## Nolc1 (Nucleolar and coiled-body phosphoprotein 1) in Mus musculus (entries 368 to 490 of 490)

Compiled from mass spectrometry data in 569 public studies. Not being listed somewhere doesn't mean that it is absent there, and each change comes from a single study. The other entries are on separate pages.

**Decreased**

beta-cell Vps41 knockout vs floxed control [pancreatic islets of female mice]: 1.8-fold (n=3)
beta-cell Atg7 knockout vs littermate control [islets of Langerhans from young adult mice]: 1.5-fold (n=3)
24 h 2D culture of primary hepatocytes vs whole liver [primary hepatocytes isolated from liver of adult male C57BL/6NTac mice and 2D-cultured vs liver of adult male C57BL/6NTac mice]: 2.3-fold (n=8)
ERK inhibitor (24 h) vs DMSO [primary myoblasts isolated from mouse gastrocnemius muscle and expanded in culture]: 1.9-fold (n=3)
IFN-γ activation vs resting [phagosomes isolated from RAW264.7 mouse macrophages]: 5.8-fold (n=3)
4 weeks vs 1 week of age [spleen of C57BL/6J mice]: 1.6-fold (n=10)

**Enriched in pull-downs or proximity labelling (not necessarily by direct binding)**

MECP2 BioID pull-down vs luciferase BioID control [BioID streptavidin pull-downs from cultured mouse cortical neurons]: 3.7-fold (n=3)
EdU pulse-chase (2 h) vs DMSO control with 2 h chase [streptavidin pull-downs of EdU-labelled DNA-bound proteins from murine polyomavirus-infected C57 mouse embryonic fibroblasts]: 3.3-fold (n=5)
TAF3 reader-BASU pull-down vs nuclear BASU alone [streptavidin pull-downs of nuclear lysates from mouse embryonic stem cells expressing BASU-tagged constructs]: 2.6-fold (n=4)
SPIC-GFP pull-down vs wild-type control pull-down, 2i inhibitors and LIF for 3 days [anti-GFP pull-downs from nuclear extracts of mouse E14 embryonic stem cells]: 8.3-fold (n=3)
biotin-MBD2a pull-down vs control pull-down [streptavidin pull-downs from nuclear extracts of mouse embryonic stem cells]: 4.4-fold (n=3)
POLE3-TurboID pull-down vs control [streptavidin pull-downs of biotinylated proteins from S-phase synchronized mouse NIH3T3 cells]: 21-fold (n=2)
POLE4-TurboID pull-down vs control [streptavidin pull-downs of biotinylated proteins from S-phase synchronized mouse NIH3T3 cells]: 4.9-fold (n=2)
Malat1 fragment 3 pull-down vs control RNA pull-down [RNA pull-downs from nuclear extract of mouse NSC-34 cells]: 2.2-fold (n=2)
Malat1 fragment 4 pull-down vs control RNA pull-down [RNA pull-downs from nuclear extract of mouse NSC-34 cells]: 3.2-fold (n=2)
Malat1 fragment 5 pull-down vs control RNA pull-down [RNA pull-downs from nuclear extract of mouse NSC-34 cells]: 4-fold (n=2)
double-stranded ISD vs single-stranded ISD DNA [nucleic acid affinity pull-downs from lysates of mouse RAW 264.7 macrophages]: 3.3-fold (n=4)
RNA:ISD hybrid vs single-stranded ISD DNA [nucleic acid affinity pull-downs from lysates of mouse RAW 264.7 macrophages]: 2.8-fold (n=4)

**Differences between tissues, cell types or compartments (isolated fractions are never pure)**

MoVes vs small EVs [extracellular vesicles from mouse 4T1 breast cancer cells]: 10-fold lower (n=3)
MoVes vs large EVs [extracellular vesicles from mouse 4T1 breast cancer cells]: 23-fold lower (n=3)
CD11b-high vs CD11b-low precursors, both from control mice [Mus musculus bone marrow monocytes]: 1.6-fold lower (n=4)
brain capillary fraction vs whole brain lysate [Mus musculus]: 3.3-fold higher (n=4)
FnBPA5-positive vs FnBPA5-negative regions [Salmonella-infected cecal mucosa of adult C57BL/6 mice, laser-capture microdissected, day 3 after infection]: 2.4-fold lower (n=4)
secretory progenitors and deep crypt secretory cells vs stem cells [Mus musculus]: 2-fold lower (n=3)
dorsal spinal cord vs dorsal root ganglia [Mus musculus]: 1.9-fold lower (n=6)
villi vs crypts, both pair-fed [Mus musculus]: 4.8-fold lower (n=7)
kidney vs liver, ZT4 [Mus musculus nuclear extract]: 1.9-fold lower (n=3)
kidney vs liver, ZT10 [Mus musculus nuclear extract]: 4.3-fold lower (n=3)
liver vs brain [Mus musculus]: 1.6-fold higher (n=2)
lung vs liver, ZT7 [Mus musculus nuclear extract]: 7-fold lower (n=3)
nucleus vs whole cell input [mouse neural stem cells]: 7.2-fold higher (n=4)
nucleus vs cytosol [mouse neural stem cells]: 18-fold higher (n=4)
pDC vs cDC1 [Mus musculus]: 1.9-fold lower (n=4)
preCFU-E vs preMegE, both wild type [Mus musculus]: 1.6-fold higher (n=3)
outer nuclear layer vs photoreceptor segments, in control mice [Mus musculus]: 25-fold higher (n=6)
TIS vs parental cell lysate [Mus musculus T-cell blasts]: 12-fold lower (n=3)
exosomes vs parental cell lysate [Mus musculus T-cell blasts]: 3.7-fold lower (n=3)
TIS vs parental cell lysate [Mus musculus T-cell blasts]: 6.6-fold lower (n=3)
exosomes vs parental cell lysate [Mus musculus T-cell blasts]: 8.2-fold lower (n=3)

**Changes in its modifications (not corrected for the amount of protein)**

S275 phosphorylation (E9Q5C9): JAK2 V617F vs wild-type JAK2, both untreated [mouse Ba/F3 pro-B cells expressing JAK2]: quantified only in V617F untreated (n=4)
S312 phosphorylation (E9Q5C9): 72 h of epiblast-like cell induction vs untreated [mouse embryonic stem cells (E14TG2a) differentiated towards epiblast-like cells]: 3.6-fold higher (n=4)
S394 phosphorylation (E9Q5C9): HBSS starvation (1 h) vs fed DMEM, in ULK1-re-expressing cells [ULK1/ULK2 double knockout mouse embryonic fibroblasts]: 2.2-fold lower (n=5)
S394 phosphorylation (E9Q5C9): p38a deletion (4-hydroxytamoxifen) vs ethanol vehicle [mouse mammary tumour cells with a conditional p38a (Mapk14) allele, SILAC-labelled cultures, phosphopeptide-enriched]: 1.5-fold lower (n=7)
S394 phosphorylation (E9Q5C9): day 3 vs day 1 after plating, wild-type Erk1 [mouse NIH3T3 cell clones stably expressing human Erk1]: 3.6-fold lower (n=3)
S394 phosphorylation (E9Q5C9): day 3 vs day 1 after plating, Erk1 R84H [mouse NIH3T3 cell clones stably expressing human Erk1]: 2.8-fold lower (n=3)
S394 phosphorylation (E9Q5C9): Fgfr2 lacking exon 18 overexpression vs GFP [mouse NMuMG mammary epithelial cells stably expressing the indicated construct]: quantified only in GFP control (n=4)
S418 phosphorylation (E9Q5C9): p38a deletion (4-hydroxytamoxifen) vs ethanol vehicle [mouse mammary tumour cells with a conditional p38a (Mapk14) allele, SILAC-labelled cultures, phosphopeptide-enriched]: 1.8-fold lower (n=7)
S563 phosphorylation (E9Q5C9): dexamethasone vs untreated, both insulin-stimulated [mouse 3T3-L1 adipocytes differentiated in culture]: 1.7-fold higher (n=4)
S585 phosphorylation (E9Q5C9): JAK2 V617F vs wild-type JAK2, both untreated [mouse Ba/F3 pro-B cells expressing JAK2]: 1.9-fold lower (n=4)
S625 phosphorylation (E9Q5C9): insulin (100 nM, 10 min) vs no insulin, in control cells [mouse 3T3-L1 adipocytes differentiated in culture]: 3.7-fold higher (n=6)
S625 phosphorylation (E9Q5C9): insulin (100 nM, 10 min) vs no insulin, in dexamethasone-treated cells [mouse 3T3-L1 adipocytes differentiated in culture]: 4-fold higher (n=4)
S625 phosphorylation (E9Q5C9): insulin (100 nM, 10 min) vs no insulin, in MPQ-treated cells [mouse 3T3-L1 adipocytes differentiated in culture]: 4.8-fold higher (n=4)
S625 phosphorylation (E9Q5C9): chronic insulin vs untreated, both insulin-stimulated [mouse 3T3-L1 adipocytes differentiated in culture]: 6.4-fold lower (n=4)
S626 phosphorylation (E9Q5C9): chronic insulin vs untreated, both insulin-stimulated [mouse 3T3-L1 adipocytes differentiated in culture]: 1.6-fold higher (n=4)
S626 phosphorylation (E9Q5C9): dexamethasone vs untreated, both insulin-stimulated [mouse 3T3-L1 adipocytes differentiated in culture]: 1.8-fold higher (n=4)
S626 phosphorylation (E9Q5C9): antimycin A vs untreated, both insulin-stimulated [mouse 3T3-L1 adipocytes differentiated in culture]: 1.5-fold higher (n=4)
S626 phosphorylation (E9Q5C9): dexamethasone vs untreated, both unstimulated [mouse 3T3-L1 adipocytes differentiated in culture]: 1.8-fold higher (n=4)
S626 phosphorylation (E9Q5C9): Ybx1 shRNA knockdown vs non-targeting shRNA [mouse Ba/F3 pro-B cells expressing JAK2 V617F]: 20-fold higher (n=4)
S640 phosphorylation (E9Q5C9): JAK2 V617F vs wild-type JAK2, both untreated [mouse Ba/F3 pro-B cells expressing JAK2]: 1.9-fold lower (n=4)
S646 phosphorylation (E9Q5C9): TNF vs untreated, both insulin-stimulated [mouse 3T3-L1 adipocytes differentiated in culture]: 8.6-fold higher (n=4)
S646 phosphorylation (E9Q5C9): TNF vs untreated, both unstimulated [mouse 3T3-L1 adipocytes differentiated in culture]: 8-fold higher (n=4)
S646 phosphorylation (E9Q5C9): JAK2 V617F vs wild-type JAK2, both untreated [mouse Ba/F3 pro-B cells expressing JAK2]: 2.5-fold lower (n=4)
S646 phosphorylation (E9Q5C9): ruxolitinib and EPO vs EPO alone, wild-type JAK2 [mouse Ba/F3 pro-B cells expressing JAK2]: 2.3-fold lower (n=4)
S646 phosphorylation (E9Q5C9): quizartinib (24 h) vs untreated [mouse Ba/F3 cells expressing FLT3-ITD with the insertion in the juxtamembrane domain]: 2.5-fold lower (n=4)
S646 phosphorylation (E9Q5C9): day 3 vs day 1 after plating, wild-type Erk1 [mouse NIH3T3 cell clones stably expressing human Erk1]: 4-fold lower (n=3)
S646 phosphorylation (E9Q5C9): day 3 vs day 1 after plating, Erk1 R84H [mouse NIH3T3 cell clones stably expressing human Erk1]: 3.6-fold lower (n=3)
S689 phosphorylation (E9Q5C9): insulin stimulation vs no insulin, both untreated [3T3-L1 adipocytes differentiated in culture from fibroblasts]: 5.1-fold higher (n=4)
S689 phosphorylation (E9Q5C9): dexamethasone vs untreated, both insulin-stimulated [mouse 3T3-L1 adipocytes differentiated in culture]: 3.6-fold higher (n=4)
S689 phosphorylation (E9Q5C9): EPO vs untreated, wild-type JAK2 [mouse Ba/F3 pro-B cells expressing JAK2]: 3.1-fold higher (n=4)
S689 phosphorylation (E9Q5C9): BVD-523 vs no inhibitor, wild-type Erk1, day 3 [mouse NIH3T3 cell clones stably expressing human Erk1]: 2.6-fold lower (n=3)
S689 phosphorylation (E9Q5C9): BVD-523 vs no inhibitor, Erk1 R84S, day 3 [mouse NIH3T3 cell clones stably expressing human Erk1]: 3.2-fold lower (n=3)
S696 phosphorylation (E9Q5C9): Ybx1 shRNA knockdown vs non-targeting shRNA [mouse Ba/F3 pro-B cells expressing JAK2 V617F]: 2.3-fold lower (n=4)
S701 phosphorylation (E9Q5C9): dexamethasone vs untreated, both unstimulated [mouse 3T3-L1 adipocytes differentiated in culture]: 1.6-fold higher (n=4)
T212 phosphorylation (E9Q5C9): JAK2 V617F vs wild-type JAK2, both untreated [mouse Ba/F3 pro-B cells expressing JAK2]: quantified only in V617F untreated (n=4)
T212 phosphorylation (E9Q5C9): EPO vs untreated, wild-type JAK2 [mouse Ba/F3 pro-B cells expressing JAK2]: quantified only in WT EPO (n=4)
T212 phosphorylation (E9Q5C9): HBSS starvation (1 h) vs fed DMEM, in ULK1-re-expressing cells [ULK1/ULK2 double knockout mouse embryonic fibroblasts]: 2.2-fold lower (n=5)
T212 phosphorylation (UID62479): 1 Gy X-rays vs unirradiated, 5 min after irradiation [mouse IB10 embryonic stem cells]: 1.6-fold lower (n=6)
T212 phosphorylation (E9Q5C9): day 3 vs day 1 after plating, Erk1 R84H [mouse NIH3T3 cell clones stably expressing human Erk1]: 5.3-fold lower (n=3)
T212 phosphorylation (E9Q5C9): BVD-523 vs no inhibitor, Erk1 R84S, day 3 [mouse NIH3T3 cell clones stably expressing human Erk1]: 3-fold lower (n=3)
T212 phosphorylation (E9Q5C9): full-length Fgfr2 overexpression vs GFP [mouse NMuMG mammary epithelial cells stably expressing the indicated construct]: 1.8-fold lower (n=4)
T212 phosphorylation (E9Q5C9): Fgfr2 lacking exon 18 overexpression vs GFP [mouse NMuMG mammary epithelial cells stably expressing the indicated construct]: 2-fold lower (n=4)
T357 phosphorylation (E9Q5C9): 4OHT induction of cRAF-ErT2 (2 h) vs non-induced, both with DMSO [Erk1-knockout, Erk2-null mouse embryonic stem cells expressing analogue-sensitive Erk2 Q103A and inducible cRAF-ErT2]: 1.6-fold higher (n=3)
T400 phosphorylation (E9Q5C9): HBSS starvation (1 h) vs fed DMEM, in ULK1-re-expressing cells [ULK1/ULK2 double knockout mouse embryonic fibroblasts]: 1.9-fold lower (n=5)
T400 phosphorylation (E9Q5C9): p38a deletion (4-hydroxytamoxifen) vs ethanol vehicle [mouse mammary tumour cells with a conditional p38a (Mapk14) allele, SILAC-labelled cultures, phosphopeptide-enriched]: 1.5-fold lower (n=7)
T504 phosphorylation (E9Q5C9): HBSS starvation (1 h) vs fed DMEM, in ULK1-re-expressing cells [ULK1/ULK2 double knockout mouse embryonic fibroblasts]: 2.3-fold lower (n=5)
T504 phosphorylation (E9Q5C9): day 3 vs day 1 after plating, wild-type Erk1 [mouse NIH3T3 cell clones stably expressing human Erk1]: 6.2-fold lower (n=3)
T504 phosphorylation (E9Q5C9): day 3 vs day 1 after plating, Erk1 R84S [mouse NIH3T3 cell clones stably expressing human Erk1]: 3.6-fold lower (n=3)
T551 phosphorylation (E9Q5C9): 72 h of epiblast-like cell induction vs untreated [mouse embryonic stem cells (E14TG2a) differentiated towards epiblast-like cells]: 1.9-fold higher (n=4)
T572 phosphorylation (E9Q5C9): chronic insulin vs untreated, both insulin-stimulated [mouse 3T3-L1 adipocytes differentiated in culture]: 1.9-fold higher (n=4)
T572 phosphorylation (E9Q5C9): dexamethasone vs untreated, both insulin-stimulated [mouse 3T3-L1 adipocytes differentiated in culture]: 1.9-fold higher (n=4)
T594 phosphorylation (E9Q5C9): chronic insulin vs untreated, both insulin-stimulated [mouse 3T3-L1 adipocytes differentiated in culture]: 1.7-fold higher (n=4)
T594 phosphorylation (E9Q5C9): dexamethasone vs untreated, both insulin-stimulated [mouse 3T3-L1 adipocytes differentiated in culture]: 2.1-fold higher (n=4)
T594 phosphorylation (E9Q5C9): antimycin A vs untreated, both insulin-stimulated [mouse 3T3-L1 adipocytes differentiated in culture]: 1.7-fold higher (n=4)
T594 phosphorylation (E9Q5C9): dexamethasone vs untreated, both unstimulated [mouse 3T3-L1 adipocytes differentiated in culture]: 1.9-fold higher (n=4)
T594 phosphorylation (E9Q5C9): Ybx1 shRNA knockdown vs non-targeting shRNA [mouse Ba/F3 pro-B cells expressing JAK2 V617F]: 1.5-fold lower (n=4)
T594 phosphorylation (E9Q5C9): quizartinib (24 h) vs untreated [mouse Ba/F3 cells expressing FLT3-ITD with the insertion in the juxtamembrane domain]: 2.1-fold lower (n=4)
T594 phosphorylation (E9Q5C9): Fgfr2 lacking exon 18 overexpression vs GFP [mouse NMuMG mammary epithelial cells stably expressing the indicated construct]: 1.5-fold lower (n=4)
T600 phosphorylation (E9Q5C9): insulin (100 nM, 10 min) vs no insulin, in control cells [mouse 3T3-L1 adipocytes differentiated in culture]: 2.6-fold higher (n=6)
T600 phosphorylation (E9Q5C9): insulin (100 nM, 10 min) vs no insulin, in dexamethasone-treated cells [mouse 3T3-L1 adipocytes differentiated in culture]: 3-fold higher (n=4)
T600 phosphorylation (E9Q5C9): insulin (100 nM, 10 min) vs no insulin, in MPQ-treated cells [mouse 3T3-L1 adipocytes differentiated in culture]: 3-fold higher (n=4)
T600 phosphorylation (E9Q5C9): insulin (100 nM, 10 min) vs no insulin, in antimycin A-treated cells [mouse 3T3-L1 adipocytes differentiated in culture]: 2.1-fold higher (n=4); this study has 3 more such comparisons
T600 phosphorylation (E9Q5C9): JAK2 V617F vs wild-type JAK2, both untreated [mouse Ba/F3 pro-B cells expressing JAK2]: 1.9-fold lower (n=4)
T600 phosphorylation (E9Q5C9): ruxolitinib and EPO vs EPO alone, wild-type JAK2 [mouse Ba/F3 pro-B cells expressing JAK2]: 1.6-fold lower (n=4)
T600 phosphorylation (E9Q5C9): HBSS starvation (1 h) vs fed DMEM, in ULK1-re-expressing cells [ULK1/ULK2 double knockout mouse embryonic fibroblasts]: 2.3-fold lower (n=5)
T600 phosphorylation (E9Q5C9): pilocarpine-induced status epilepticus vs mock treatment, both 4 h after, diazepam given to both [hippocampus of adult male C57BL/6N mice]: 2.4-fold higher (n=4)
T600 phosphorylation (E9Q5C9): 450 mOsm/l medium vs 350 mOsm/l control, both at 37 °C [quiescent primary lung fibroblasts from mice, grown to confluence in culture]: 1.6-fold lower (n=2)
T600 phosphorylation (E9Q5C9): 32 °C vs 37 °C, both in 350 mOsm/l medium [quiescent primary lung fibroblasts from mice, grown to confluence in culture]: 1.9-fold lower (n=2)
T600 phosphorylation (E9Q5C9): day 3 vs day 1 after plating, wild-type Erk1 [mouse NIH3T3 cell clones stably expressing human Erk1]: 3.6-fold lower (n=3)
T600 phosphorylation (E9Q5C9): day 3 vs day 1 after plating, Erk1 R84H [mouse NIH3T3 cell clones stably expressing human Erk1]: 2.7-fold lower (n=3)
T610 phosphorylation (E9Q5C9): EPO vs untreated, wild-type JAK2 [mouse Ba/F3 pro-B cells expressing JAK2]: 2-fold lower (n=4)
T610 phosphorylation (E9Q5C9): ruxolitinib and EPO vs EPO alone, wild-type JAK2 [mouse Ba/F3 pro-B cells expressing JAK2]: 2.3-fold higher (n=4)
T610 phosphorylation (E9Q5C9): quizartinib (24 h) vs untreated [mouse Ba/F3 cells expressing FLT3-ITD with the insertion in the juxtamembrane domain]: 2.7-fold lower (n=4)
T610 phosphorylation (E9Q5C9): etoposide (0.5 µM, 4 h) vs untreated [mouse embryonic stem cells grown in SILAC medium]: 6.4-fold lower (n=2)
T610 phosphorylation (E9Q5C9): day 3 vs day 1 after plating, wild-type Erk1 [mouse NIH3T3 cell clones stably expressing human Erk1]: 6.4-fold lower (n=3)
T610 phosphorylation (E9Q5C9): day 3 vs day 1 after plating, Erk1 R84H [mouse NIH3T3 cell clones stably expressing human Erk1]: 3.1-fold lower (n=3)
T610 phosphorylation (E9Q5C9): full-length Fgfr2 overexpression vs GFP [mouse NMuMG mammary epithelial cells stably expressing the indicated construct]: 1.7-fold lower (n=4)
T610 phosphorylation (E9Q5C9): Fgfr2 lacking exon 18 overexpression vs GFP [mouse NMuMG mammary epithelial cells stably expressing the indicated construct]: 2.1-fold lower (n=4)
T613 phosphorylation (E9Q5C9): EPO vs untreated, wild-type JAK2 [mouse Ba/F3 pro-B cells expressing JAK2]: 1.6-fold lower (n=4)
T613 phosphorylation (E9Q5C9): ruxolitinib and EPO vs EPO alone, wild-type JAK2 [mouse Ba/F3 pro-B cells expressing JAK2]: 1.8-fold higher (n=4)
T613 phosphorylation (E9Q5C9): quizartinib (24 h) vs untreated [mouse Ba/F3 cells expressing FLT3-ITD with the insertion in the juxtamembrane domain]: 2.7-fold lower (n=4)
T613 phosphorylation (E9Q5C9): etoposide (0.5 µM, 4 h) vs untreated [mouse embryonic stem cells grown in SILAC medium]: 11-fold lower (n=2)
T613 phosphorylation (E9Q5C9): day 3 vs day 1 after plating, wild-type Erk1 [mouse NIH3T3 cell clones stably expressing human Erk1]: 5.6-fold lower (n=3)
T613 phosphorylation (E9Q5C9): day 3 vs day 1 after plating, Erk1 R84H [mouse NIH3T3 cell clones stably expressing human Erk1]: 3.1-fold lower (n=3)